Metabolites in hippocampus of sedentary adult male F344 rats (HILIC positive mode)

This sample is hippocampus from adult male Fischer 344 rats kept as sedentary controls alongside an 8-week progressive treadmill training program; they spent similar daily sessions on a treadmill that did not move. Extracts were separated by hydrophilic interaction liquid chromatography and detected by positive-ion mass spectrometry, suited to polar small molecules and phospholipids with charged headgroups.

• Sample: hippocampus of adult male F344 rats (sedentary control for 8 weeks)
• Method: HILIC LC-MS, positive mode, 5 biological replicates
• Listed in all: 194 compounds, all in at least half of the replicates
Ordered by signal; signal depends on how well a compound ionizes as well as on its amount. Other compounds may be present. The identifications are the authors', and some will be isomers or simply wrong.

GABA; Phosphocholine; PE P-38:7; Leucine; Adenosine; Phenylalanine; Valine; Isoleucine; Creatine; Glycerophosphocholine; Nicotinamide; PE P-40:7; CAR 2:0; Carnitine; PE 38:4; N-Acetylaspartic acid; PE 40:6; beta-Alanine.
PE 38:6; Taurine; Tyrosine; SM with a 18:1 acyl chain; SM with a 18:0 acyl chain; LPC 16:0; PE P-38:5; Tryptophan; PE P-38:6; PE P-36:3; Glutamine; PC 30:0; Glutathione; Pantothenic acid; Choline; PE 36:4; ADMA; SDMA.
PE 36:2; PE P-36:5; PE P-34:2; Betaine; Gamma-butyrobetaine; Inosine; Acetylcholine; PC 34:3; Glutamic acid; LPE 22:6; Arginine; PC O-36:5; PC O-38:6; Guanidoacetic acid; LPC 18:0; Biliverdin; Guanosine; PC P-38:7.
LPC 20:4; Hippuric acid; CAR 14:0; Sphingosine; LPE 20:4; CAR 16:0; 5'-Methylthioadenosine; PE 34:0; LPC 18:1; SM 34:1;O2; Creatinine; CAR 18:1; N-Acetylmethionine; N-Carbamoyl-beta-alanine; CAR 4:0; Cystine; Cytidine; N4-Acetylcytidine.
LPE 18:1; LPE 18:0; LPC 22:6; Aspartic acid; Lysine; N-Acetylputrescine; N-Acetylphenylalanine; Proline; CAR 3:0; N6,N6-Dimethyllysine; CAR 18:1;OH; S-Adenosylhomocysteine; PE P-34:3; 4-Guanidinobutanoic acid; LPC 14:0; PE 34:2; CAR 16:0;OH; CAR 18:0.
LPE 16:0; CAR 4:0;OH; CAR 14:1; N6-Methyllysine; Histidine; N2,N2-Dimethylguanosine; Xanthine; Cadaverine; CAR 3:0;DC; 2'-O-Methyladenosine; N6,N6,N6-Trimethyllysine; Alanine; CAR 12:0; Acisoga; SM 38:1;O2; CAR 5:0; N-Acetyltryptophan; LPC 18:3.
N1-Acetylspermidine; N-Acetylhistidine; Deoxycytidine; 1-Methylnicotinamide; CAR 20:4; Cer 18:1;O2/24:1; Trigonelline; 3-Methylhistidine; Thiamine; SM 34:2;O2; cAMP; LPC P-18:1; S-Adenosylmethionine; Sphinganine; Threonine; Methionine; LPC 24:0; LPC 22:4.
Oleoyl glycine; Serotonin; Asparagine; N-Acetylleucine; 1-Methyladenosine; PC 34:4; PC O-34:3; N-alpha-Acetylarginine; Linoleoyl ethanolamide; Proline betaine; 5-Methylcytidine; LPC 20:1; LPC 16:1; Glycine; N-Acetylornithine; Xanthosine; CAR DC 3:0;Me; NMMA.
LPE 20:0; Phytosphingosine; Urocanic acid; Putrescine; Methylimidazoleacetic acid; Serine; N-Acetylglutamine; CAR 6:0; Citrulline; CAR 10:0; LPC 18:2; Deoxyadenosine; LPE 18:3; Hypotaurine; Cer 18:1;O2/16:0; DG 34:1; C-Glycosyltryptophan; Hydroxyproline.
N6-Acetyllysine; CAR 12:1; 1-Methylhistamine; CAR 18:2; Homoarginine; N-Acetylalanine; CAR 20:0; S-Methylcysteine S-oxide; Pipecolic acid; 3-Guanidinopropionic acid; Pyridoxamine; Histamine; CAR 14:2; CAR 8:0; Alloisoleucine; 7-Methylguanine; 5-Methylcytosine; Methylguanidine: found in 4 of 5.
Imidazolepropionic acid; Ornithine; Ala-Ala; N-Lauroylglycine; Arachidoyl ethanolamide; CAR 5:1; Anserine; 4-Acetamidobutanoic acid; Pro-Gly; Allantoin; Agmatine; Cysteine; N1-Methyl-2-pyridone-5-carboxamide; 3-Methoxytyramine.

GABA and phosphocholine give the strongest signals, with the plasmalogen PE P-38:7 next, followed by leucine, adenosine, the other branched-chain amino acids, creatine and glycerophosphocholine. Neuronal markers such as N-acetylaspartic acid and the neurotransmitters acetylcholine and serotonin are detected. Because intensities depend on ionization efficiency, glutamate ranks well below its actual abundance in brain tissue.